== CHLRE_18g749447v5 – ACT domain-containing protein, Chlamydomonas reinhardtii ==

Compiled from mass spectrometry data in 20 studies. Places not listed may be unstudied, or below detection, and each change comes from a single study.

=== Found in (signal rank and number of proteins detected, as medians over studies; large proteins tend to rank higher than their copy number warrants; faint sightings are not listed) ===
* cultured cells  no. 430 of 2300 (15 studies, middle half 200 to 520)

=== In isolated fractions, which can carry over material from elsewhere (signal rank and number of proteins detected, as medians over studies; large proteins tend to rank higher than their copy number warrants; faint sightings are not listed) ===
* cultured cells, membranes  no. 110 of 1800 (1 study)
* cultured cells, thylakoids  no. 240 of 2200 (1 study)
* cultured cells, extracellular vesicles  no. 220 of 1400 (1 study)
* cilia  no. 280 of 1100 (1 study)

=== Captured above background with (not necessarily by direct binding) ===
* anti-HA pull-downs of plastid ribosomes (uL5c-HA) from Chlamydomonas reinhardtii CC-1690 cells vs anti-HA pull-downs from Chlamydomonas reinhardtii CC-1690 cells without HA-tagged protein; uL5c-HA pull-down vs untagged control, both after 15 min at 40 °C: 5.3-fold (n=3)
* anti-HA pull-downs of plastid ribosomes (uL5c-HA) from Chlamydomonas reinhardtii CC-1690 cells vs anti-HA pull-downs from Chlamydomonas reinhardtii CC-1690 cells without HA-tagged protein; uL5c-HA pull-down vs untagged control, both after 180 min at 40 °C: 34-fold (n=3)